WD repeat-containing protein 72 (Wdr72), Mus musculus [D3YYM4]

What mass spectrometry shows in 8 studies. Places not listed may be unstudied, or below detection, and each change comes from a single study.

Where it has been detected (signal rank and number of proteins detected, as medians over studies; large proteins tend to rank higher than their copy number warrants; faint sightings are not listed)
  cortical GFP-negative cells: #1400 of 4700 (1 study)
  kidney: #3500 of 6700 (5 studies, 3000 to 5000)
  kidney tubules: #4400 of 6600 (1 study)
  liver: #6500 of 11000 (1 study)

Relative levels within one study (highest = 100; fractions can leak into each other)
  kidney 100, liver 48, brain 28

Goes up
  4 weeks vs 1 week of age [kidney of C57BL/6J mice]: 2.2× (n=10)

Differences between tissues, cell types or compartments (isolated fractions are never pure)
  GFP-positive interneurons vs GFP-negative cells, both sham [Mus musculus]: 4.2× lower (n=6)
  kidney vs brain [Mus musculus]: 3.5× higher (n=2)